# TG 16:0_40:1

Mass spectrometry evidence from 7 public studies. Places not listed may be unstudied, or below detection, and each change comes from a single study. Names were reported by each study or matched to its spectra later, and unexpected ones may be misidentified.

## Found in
blood plasma (Homo sapiens) | 2 studies
MCF-7 cells (Homo sapiens) | 1 study
T-47D cells (Homo sapiens) | 1 study
A549 cells (Homo sapiens) | 1 study
bone marrow-derived macrophages (Mus musculus) | 1 study
liver (Mus musculus) | 1 study
white adipose tissue (Myotis lucifugus) | 1 study

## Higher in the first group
acetylated LDL preload vs untreated, in bone marrow-derived macrophages from male C57BL/6J mice: 6.3-fold (n=4)
TLR2 ligand (48 h) vs untreated, in bone marrow-derived macrophages from male C57BL/6J mice: 1.8-fold (n=4)
TLR3 ligand (48 h) vs untreated, in bone marrow-derived macrophages from male C57BL/6J mice: 27-fold (n=4)
TLR4 ligand (48 h) vs untreated, in bone marrow-derived macrophages from male C57BL/6J mice: 52-fold (n=4); this study has 6 more such comparisons
TLR2 ligand (24 h) vs untreated, in bone marrow-derived macrophages differentiated in culture from C57BL/6J mice: 3.1-fold (n=4)
TLR3 ligand (24 h) vs untreated, in bone marrow-derived macrophages differentiated in culture from C57BL/6J mice: 3.4-fold (n=4)
TLR4 ligand (24 h) vs untreated, in bone marrow-derived macrophages differentiated in culture from C57BL/6J mice: 5.5-fold (n=4)
TLR7 ligand (24 h) vs untreated, in bone marrow-derived macrophages differentiated in culture from C57BL/6J mice: 3.4-fold (n=4); this study has 6 more such comparisons
TLR2 ligand (48 h) vs untreated, in bone marrow-derived macrophages from C57BL/6J mice: 3.7-fold (n=4)
TLR3 ligand (48 h) vs untreated, in bone marrow-derived macrophages from C57BL/6J mice: 53-fold (n=4)
TLR4 ligand (48 h) vs untreated, in bone marrow-derived macrophages from C57BL/6J mice: 35-fold (n=4)
TLR7 ligand (48 h) vs untreated, in bone marrow-derived macrophages from C57BL/6J mice: 19-fold (n=4); this study has 2 more such comparisons
interferon-gamma vs untreated, in bone marrow-derived macrophages from C57BL/6J mice, wild-type: 2-fold (n=4)
TLR3 ligand vs untreated, in bone marrow-derived macrophages from C57BL/6J mice, wild-type: 16-fold (n=4)
TLR4 ligand vs untreated, in bone marrow-derived macrophages from C57BL/6J mice, wild-type: 10-fold (n=4)
TLR4 ligand plus interferon-gamma vs untreated, in bone marrow-derived macrophages from C57BL/6J mice, wild-type: 17-fold (n=4); this study has 4 more such comparisons
giredestrant (1 nM, 7 days) vs DMSO, in human MCF-7 breast cancer cells: 1.5-fold (n=4)
palbociclib (200 nM, 7 days) vs DMSO, in human MCF-7 breast cancer cells: 3.4-fold (n=4)
giredestrant plus palbociclib (7 days) vs DMSO, in human MCF-7 breast cancer cells: 6.2-fold (n=4)

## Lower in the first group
doxycycline vs no doxycycline, luciferase construct, in human A549 lung cancer cells with doxycycline-inducible NRF2 shRNA and rescue construct: 1.6-fold (n=4)
giredestrant (1 nM, 7 days) vs DMSO, in human T-47D breast cancer cells: 2.6-fold (n=4)
palbociclib (200 nM, 7 days) vs DMSO, in human T-47D breast cancer cells: 1.9-fold (n=4)
giredestrant plus palbociclib (7 days) vs DMSO, in human T-47D breast cancer cells: 4.8-fold (n=4)